**Homo sapiens KIF21B, Kinesin-like protein KIF21B**

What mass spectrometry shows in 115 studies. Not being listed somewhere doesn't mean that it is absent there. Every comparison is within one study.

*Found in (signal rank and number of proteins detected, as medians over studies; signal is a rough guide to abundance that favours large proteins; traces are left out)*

thyroid: #100 of 1900 (1 study)
lymph node: #170 of 2000 (1 study)
iPSC-derived cortical neurons: #310 of 5500 (2 studies, 220 to 400)
D283 Med cells: #600 of 9600 (1 study)
iPSC-derived neural cells: #580 of 8300 (1 study)
OV81.2 cells: #630 of 7200 (1 study)
ventricular zone: #390 of 2600 (1 study)
hTERT RPE-1 cells: #500 of 3800 (1 study)
cortical plate: #420 of 2600 (1 study)
OV231 cells: #740 of 7200 (1 study)
iPSC-derived neuronal cells: #780 of 7600 (1 study)
NCI-H929 cells: #1100 of 8500 (1 study)
vertebra: #880 of 5700 (1 study)
THP-1 macrophages (Homo sapiens with Vaccinia virus): #1100 of 7200 (1 study)
SEM cells: #1300 of 8100 (1 study)
skull: #1000 of 5100 (1 study)
cortical organoids: #1000 of 4900 (3 studies, 650 to 1800)
pelvis: #1100 of 5400 (1 study)
medulloblastoma tumor: #1600 of 8300 (1 study)
induced neurons: #1400 of 6400 (5 studies, 630 to 4900)
pluripotent stem cell-derived neurons: #1200 of 4100 (1 study)
hippocampal graft (Homo sapiens with Mus musculus): #1600 of 7600 (1 study)
iPSC-derived dopaminergic neurons: #1800 of 8800 (1 study)
vertebra bone marrow: #1500 of 5400 (1 study)
THP-1 macrophages: #1500 of 4900 (3 studies, 1100 to 1900)
temporal cortex: #1600 of 5300 (1 study)
prefrontal cortex: #2100 of 8500 (1 study)
KMS-34 cells: #1500 of 4700 (1 study)
iPSC-derived neurons: #2000 of 6800 (4 studies, 790 to 3100)
dentate gyrus: #1700 of 4900 (1 study)
BE(2)-C cells: #2200 of 7400 (1 study)
blood neutrophils: #1700 of 4400 (2 studies, 1700 to 1800)
medulloblastoma: #2300 of 7700 (2 studies, 1600 to 3000)
occipital cortex: #1600 of 3800 (1 study)
cerebral cortex: #2000 of 5600 (1 study)
pancreatic duct-like organoids: #1700 of 3900 (1 study)
CA1 region of hippocampus: #2100 of 5300 (1 study)
JJN-3 cells: #2600 of 8400 (1 study)
neurons: #2200 of 5800 (1 study)
pelvis bone marrow: #2100 of 5500 (1 study)
frontal cortex: #1800 of 3700 (1 study)
perirhinal cortex: #2100 of 4900 (1 study)
skull bone marrow: #2000 of 4300 (1 study)
temporal lobe: #1900 of 3800 (1 study)
double-positive cells: #2400 of 5800 (1 study)
entorhinal cortex: #2200 of 4800 (1 study)
white matter: #2700 of 6900 (1 study)
frontal lobe: #1800 of 3000 (1 study)
hippocampus: #2400 of 4700 (2 studies, 2000 to 2800)
PEO1 cells: #2800 of 6300 (1 study)
OCI cells: #2000 of 2900 (1 study)
midbrain organoids: #2500 of 4400 (2 studies, 700 to 4300)
brain organoids (Homo sapiens with Oropouche virus): #2800 of 5200 (1 study)
kidney tubules: #2700 of 5000 (1 study)
cerebellum: #2400 of 3900 (1 study)
telencephalic organoids: #3100 of 5900 (1 study)
patient-derived tumoroids: #3300 of 6600 (1 study)
exocrine pancreas parenchyma: #3100 of 5900 (1 study)
foreskin fibroblasts: #3800 of 8800 (1 study)
cerebral organoids: #3300 of 6500 (6 studies, 1700 to 3400)
OVCAR-3 cells: #3500 of 7300 (1 study)
RC-K8 cells: #3600 of 7800 (1 study)
OCI-AML3 cells: #2700 of 4300 (1 study)
OCI-AML2 cells: #2800 of 4400 (1 study)
HMy2.C1R cells: #3700 of 7700 (1 study)
iPSC-derived microglia: #3400 of 6500 (1 study)
pancreatic stroma: #3200 of 5300 (1 study)
colorectal tumor: #2800 of 4000 (1 study)
iPSC-derived macrophages: #4300 of 9100 (1 study)
MM.1S cells: #3700 of 7000 (3 studies, 2200 to 4700)
brain: #3200 of 5100 (2 studies, 2300 to 4100)
iPSC-derived midbrain dopaminergic neurons: #3800 of 6800 (2 studies, 3700 to 3900)
T-ALL cells: #4000 of 7500 (1 study)
iPSC-derived retinal pigment epithelium: #4100 of 7600 (1 study)
induced pluripotent stem cells: #4400 of 8800 (2 studies, 3600 to 5200)
Jurkat cells: #4200 of 7500 (5 studies, 590 to 4800)
HL-60 cells: #3700 of 5600 (2 studies, 3500 to 3800)
substantia nigra: #3700 of 5200 (1 study)
lymphoma cell lines: #4900 of 9100 (1 study)
iPSC-derived cardiomyocytes: #4000 of 6000 (1 study)
mesenchymal stem cells: #4300 of 6800 (1 study)
choroid plexus organoids: #4200 of 6300 (1 study)
MDA-MB-231 cells: #4200 of 6200 (1 study)
embryoid bodies: #5300 of 9500 (1 study)
Ramos cells: #4500 of 6800 (1 study)
U937 cells: #4700 of 7300 (1 study)
OPM-2 cells: #5300 of 8100 (1 study)
MAST109 cells: #5700 of 8700 (1 study)
LP-1 cells: #5500 of 8100 (1 study)
embryonic stem cells: #6000 of 9300 (2 studies, 5600 to 6500)
NCI-H660 cells: #6200 of 9500 (1 study)

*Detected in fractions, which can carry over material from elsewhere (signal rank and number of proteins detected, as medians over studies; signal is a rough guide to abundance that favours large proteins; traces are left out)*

fetal cortex cerebroids, soluble ECM fraction: #460 of 2800 (1 study)
fetal cortex cerebroids, insoluble extracellular matrix fraction: #610 of 2500 (1 study)
MCF-12F cells, mitochondria: #590 of 2100 (1 study)

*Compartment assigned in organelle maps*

mitochondrion (UniProt gives cytoplasm and cytoskeleton): iNeurons

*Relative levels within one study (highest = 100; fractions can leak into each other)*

HCC1187 cells 100, HCC1569 cells 62, HCC70 cells 47, BT-549 cells 46, down to LCC2 cells 29
TALL-104 cells 100, COG-LL-317 cells 95, MOLT-16 cells 90, MOLT-17 cells 85, down to NALM-16 cells 25
MCF-12F cells mitochondria 100, MDA-MB-231 cells mitochondria 42, T47D cells mitochondria 3

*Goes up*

brain microvessels isolated from post-mortem human cortex | development group (neonates and infants) vs children and adults | 12x (n=10)
human cerebral organoids derived from stem cells | day 43 vs day 0 of differentiation | 1.5x (n=4)
human cerebral organoids derived from stem cells | day 70 vs day 0 of differentiation | 2.1x (n=4)
human cerebral organoids derived from stem cells | day 120 vs day 0 of differentiation | 1.8x (n=4)
cortical neurons differentiated from human induced pluripotent stem cells vs neural progenitor cells differentiated from human induced pluripotent stem cells | neurons vs neural progenitor cells | quantified only in Neurons (n=6)
10-week cortical organoids differentiated from human induced pluripotent stem cells vs human induced pluripotent stem cells (UCLiOO017-A-1 line) | cortical organoids (IDMA medium) vs undifferentiated iPSCs | 49x (n=3)
10-week cortical organoids differentiated from human induced pluripotent stem cells vs human induced pluripotent stem cells (UCLiOO017-A-1 line) | cortical organoids (BrainPhys medium) vs undifferentiated iPSCs | 28x (n=3)
human neural stem cells differentiated in culture for 14 days vs human neural stem cells in culture | 14 days of differentiation (PBS) vs undifferentiated | 6.7x (n=3)
FACS-sorted erythroid cells from in vitro differentiation of human CD34+ hematopoietic stem and progenitor cells | polychromatophilic stage vs late basophilic stage | 1.7x (n=4)
human hiPSC-derived Ngn2-induced neurons vs human hiPSCs | Ngn2-induced neurons (18 days) vs hiPSCs | 16x (n=2)
H9 human embryonic stem cells differentiating into induced neurons by NGN2 induction | day 1 vs day 0 of neuronal differentiation | 1.5x (n=2)
H9 human embryonic stem cells differentiating into induced neurons by NGN2 induction | day 2 vs day 0 of neuronal differentiation | 1.8x (n=2)
human iPSC-derived NGN2-induced glial-free excitatory neurons (igNeurons) differentiated from iPSCs | 9 days of differentiation vs undifferentiated iPSCs | 8.4x (n=3)
human iPSC-derived NGN2-induced glial-free excitatory neurons (igNeurons) differentiated from iPSCs | day 40 neurons vs undifferentiated iPSCs | 6.6x (n=3)
human iPSC-derived cells carrying doxycycline-inducible NGN2, cultured feeder-free | day 7 of neuronal induction vs undifferentiated iPSCs | 8.5x (n=3)
human iPSC-derived cells carrying doxycycline-inducible NGN2, cultured feeder-free | day 14 of neuronal induction vs undifferentiated iPSCs | 12x (n=3)
human KOLF2.1J iPSCs differentiated into neurons in culture | day 7 of neuronal differentiation vs undifferentiated iPSCs | 5x (n=5)
human KOLF2.1J iPSCs differentiated into neurons in culture | day 10 of neuronal differentiation vs undifferentiated iPSCs | 15x (n=5)
human KOLF2.1J iPSCs differentiated into neurons in culture | day 14 of neuronal differentiation vs undifferentiated iPSCs | 20x (n=5)
human KOLF2.1J iPSCs differentiated into neurons in culture | day 21 of neuronal differentiation vs undifferentiated iPSCs | 21x (n=5)
human KOLF2.1J iPSCs differentiated into neurons in culture | day 28 of neuronal differentiation vs undifferentiated iPSCs | 19x (n=5)
human iPSC-derived patterned motor neurons | differentiation time point 10 vs time point 1 | 4.8x (n=2)
human OVCAR3 ovarian cancer cells | wheldone (1 µM, 24 h) vs DMSO | 1.7x (n=3)
intact dorsal forebrain-enriched telencephalic organoids grown from human H9 embryonic stem cells | day 60 vs day 40 | 1.4x (n=3)

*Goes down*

human A375 melanoma cells | riboflavin-deficient vs 1 µM riboflavin medium, 144 h | 1.9x (n=5)
primary B cells isolated from human peripheral blood and cultured | EBV infection (7 days) vs uninfected | 1.3x (n=3)
primary B cells isolated from human peripheral blood and cultured | EBV infection (14 days) vs uninfected | 1.9x (n=3)
primary B cells isolated from human peripheral blood and cultured | EBV infection (28 days) vs uninfected | 2.2x (n=3)
embryoid bodies differentiated from human H9 embryonic stem cells vs human H9 embryonic stem cells | embryoid body differentiation vs undifferentiated stem cells | 1.5x (n=3)
human HL-60 acute myeloid leukemia cells | venetoclax-azacitidine resistant subline vs parental | 1.7x (n=4)
H9 human embryonic stem cells differentiating into induced neurons by NGN2 induction | day 8 vs day 0 of neuronal differentiation | 1.5x (n=2)
day-12 induced neurons derived from human H9 embryonic stem cells | ATG12 knockout vs wild type | 1.3x (n=4)
human OCI-Ly18 diffuse large B cell lymphoma cells | EZH2 inhibitor vs DMSO | 2.1x (n=4)
human naive pluripotent stem cells differentiated in 2D culture toward trophectoderm | 2% DMSO vs N2B27 medium without DMSO | 1.5x

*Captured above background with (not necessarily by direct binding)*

immunoprecipitates from human U2OS cells | MCL1 pull-down vs control IgG, in control siRNA cells | quantified only in MCL1 IP, control siRNA (n=3)
immunoprecipitates from human U2OS cells | MCL1 pull-down vs control IgG, in HUWE1 siRNA cells | quantified only in MCL1 IP, HUWE1 knockdown (n=3)

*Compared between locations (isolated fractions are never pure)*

Homo sapiens CD4+ T cells | nucleus vs cytosol, resting cells | 2.3x lower (n=3)
Homo sapiens CD4+ T cells | membrane/organelle fraction vs cytosol, resting cells | 2.1x lower (n=3)
Homo sapiens iPSC-derived cortical neurons | neurites vs somata, wild-type ZNF804A | 4.7x higher (n=5)
Homo sapiens | hSYN1::dTomato+ neurons vs SOX2::EGFP+ progenitors at day 40 | 2.9x higher (n=3)
Homo sapiens | hSYN1::dTomato+ neurons vs SOX2::EGFP+ progenitors at day 60 | 2x higher (n=3)
Homo sapiens | hSYN1::dTomato+ neurons vs SOX2::EGFP+ progenitors at day 90 | 1.6x higher (n=3)
Homo sapiens | hSYN1::dTomato+ neurons vs SOX2::EGFP+ progenitors at day 120 | 1.6x higher (n=3)

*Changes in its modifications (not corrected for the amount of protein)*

S1149 phosphorylation (O75037): human NCI-H358 lung cancer cells | MRTX1257 (72 h) vs DMSO | 2.4x lower (n=4)
S1149 phosphorylation (O75037): human MM.1S multiple myeloma cells | z-VAD-FMK added to carfilzomib vs carfilzomib alone | 1.7x lower (n=3)
S1167 phosphorylation (O75037): human cardiac myocytes (HCM) in culture | 10% serum (10 min) vs untreated | 6.8x higher (n=4)
S1197 phosphorylation (O75037): human Jurkat T cells | activation for 18 h vs unstimulated | 2.3x higher (n=3)
S1222 phosphorylation (O75037): human pluripotent stem cells differentiating into cerebral organoids | 4 days vs 0 min of differentiation | 1.4x higher (n=4)
S1285 phosphorylation (O75037): human pluripotent stem cells differentiating into cerebral organoids | 4 days vs 0 min of differentiation | 1.6x lower (n=4)
S1285 phosphorylation (O75037): human pluripotent stem cells differentiating into cerebral organoids | 8 days vs 0 min of differentiation | 1.4x lower (n=4)